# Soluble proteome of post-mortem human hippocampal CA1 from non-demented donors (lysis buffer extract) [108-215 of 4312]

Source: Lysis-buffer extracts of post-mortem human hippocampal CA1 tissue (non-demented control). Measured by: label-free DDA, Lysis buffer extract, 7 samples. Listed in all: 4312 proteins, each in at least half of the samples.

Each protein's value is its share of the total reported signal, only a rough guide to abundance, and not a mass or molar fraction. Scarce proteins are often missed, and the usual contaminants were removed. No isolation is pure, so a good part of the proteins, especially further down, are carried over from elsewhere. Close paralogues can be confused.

Gene	Name	Abundance (%)
CANX	Calnexin	0.16
ACTB	Actin, cytoplasmic 1	0.16
PEA15	Astrocytic phosphoprotein PEA-15	0.16
CRYM	Ketimine reductase mu-crystallin	0.15
PSAP	Prosaposin	0.15
CKMT1A	Creatine kinase U-type, mitochondrial	0.15
EPB41L2	Band 4.1-like protein 2	0.15
ABLIM1	Actin-binding LIM protein 1	0.15
PRDX6	Peroxiredoxin-6	0.15
HINT1	Adenosine 5'-monophosphoramidase HINT1	0.15
BIN1	Myc box-dependent-interacting protein 1	0.15
DCXR	L-xylulose reductase	0.15
HP	Haptoglobin	0.14
ADD1	Alpha-adducin	0.14
VCP	Transitional endoplasmic reticulum ATPase	0.14
PACSIN1	Protein kinase C and casein kinase substrate in neurons protein 1	0.14
GSS	Glutathione synthetase	0.14
ADD2	Beta-adducin	0.14
EEA1	Early endosome antigen 1	0.14
AHNAK2	Protein AHNAK2	0.13
BSN	Protein bassoon	0.13
PRDX2	Peroxiredoxin-2	0.13
PTPRZ1	Receptor-type tyrosine-protein phosphatase zeta	0.13
TUBA1A	Tubulin alpha-1A chain	0.13
ATP5IF1	ATPase inhibitor, mitochondrial	0.13
G6PD	Glucose-6-phosphate 1-dehydrogenase	0.13
SERPINB6	Serpin B6	0.13
GDA	Guanine deaminase	0.13
CPLX2	Complexin-2	0.13
PTMS	Parathymosin	0.13
ACTR3	Actin-related protein 3	0.13
FLNA	Filamin-A	0.13
SYNM	Synemin	0.13
ACO2	Aconitate hydratase, mitochondrial	0.13
YWHAG	14-3-3 protein gamma	0.12
NHERF1	Na(+)/H(+) exchange regulatory cofactor NHE-RF1	0.12
HK1	Hexokinase-1	0.12
CCDC92	Coiled-coil domain-containing protein 92	0.12
S100A1	Protein S100-A1	0.12
PREP	Prolyl endopeptidase	0.12
HSPH1	Heat shock protein 105 kDa	0.12
DDX1	ATP-dependent RNA helicase DDX1	0.12
TPM1	Tropomyosin alpha-1 chain	0.12
BCAS1	Breast carcinoma-amplified sequence 1	0.12
ATP6V1A	V-type proton ATPase catalytic subunit A	0.11
EZR	Ezrin	0.11
ADSL	Adenylosuccinate lyase	0.11
CLTA	Clathrin light chain A	0.11
CAST	Calpastatin	0.11
GATD3B	Putative glutamine amidotransferase-like class 1 domain-containing protein 3B, mitochondrial	0.11
ERMN	Ermin	0.11
SCG2	Secretogranin-2	0.11
CKB	Creatine kinase B-type	0.11
FABP7	Fatty acid-binding protein, brain	0.11
SH3BGRL	Adapter SH3BGRL	0.11
PRDX5	Peroxiredoxin-5, mitochondrial	0.11
SCG3	Secretogranin-3	0.11
CRMP1	Dihydropyrimidinase-related protein 1	0.11
CLTC	Clathrin heavy chain 1	0.1
ST13	Hsc70-interacting protein	0.1
CTTN	Src substrate cortactin	0.1
RAD23B	UV excision repair protein RAD23 homolog B	0.1
PRDX1	Peroxiredoxin-1	0.1
P4HB	Protein disulfide-isomerase	0.1
PPP3CA	Protein phosphatase 3 catalytic subunit alpha	0.1
VSNL1	Visinin-like protein 1	0.1
NDUFV1	NADH dehydrogenase [ubiquinone] flavoprotein 1, mitochondrial	0.1
ATXN2L	Ataxin-2-like protein	0.1
GDI1	Rab GDP dissociation inhibitor alpha	0.1
PDCD5	Programmed cell death protein 5	0.099
ASRGL1	Isoaspartyl peptidase/L-asparaginase	0.099
INA	Alpha-internexin	0.098
CNTN1	Contactin-1	0.097
STXBP1	Syntaxin-binding protein 1	0.097
GDI2	Rab GDP dissociation inhibitor beta	0.097
PCBP4	Poly(rC)-binding protein 4	0.096
SNAP91	Clathrin coat assembly protein AP180	0.096
PSMB5	Proteasome subunit beta type-5	0.096
SERPINA1	Alpha-1-antitrypsin	0.095
CHGB	Secretogranin-1	0.095
ATP6V1E1	V-type proton ATPase subunit E 1	0.094
TAGLN3	Transgelin-3	0.093
NMT1	Glycylpeptide N-tetradecanoyltransferase 1	0.092
FSCN1	Fascin	0.091
GPI	Glucose-6-phosphate isomerase	0.089
CUTC	Copper homeostasis protein cutC homolog	0.088
A2M	Alpha-2-macroglobulin	0.087
NDUFA13	NADH dehydrogenase [ubiquinone] 1 alpha subcomplex subunit 13	0.087
PSMA1	Proteasome subunit alpha type-1	0.087
ATP5F1B	ATP synthase F(1) complex subunit beta, mitochondrial	0.086
HAPLN2	Hyaluronan and proteoglycan link protein 2	0.086
PRRT2	Proline-rich transmembrane protein 2	0.086
FH	Fumarate hydratase, mitochondrial	0.086
WDR44	WD repeat-containing protein 44	0.086
PCSK1N	ProSAAS	0.086
DBN1	Drebrin	0.086
S100A6	Protein S100-A6	0.084
TF	Serotransferrin	0.083
PSMA4	Proteasome subunit alpha type-4	0.083
GRB2	Growth factor receptor-bound protein 2	0.081
SOD2	Superoxide dismutase [Mn], mitochondrial	0.081
NES	Nestin	0.079
SAG	S-arrestin	0.078
LMNA	Prelamin-A/C	0.078
CPSF1	Cleavage and polyadenylation specificity factor subunit 1	0.078
CKAP4	Cytoskeleton-associated protein 4	0.077
AHCY	Adenosylhomocysteinase	0.077
NCL	Nucleolin	0.077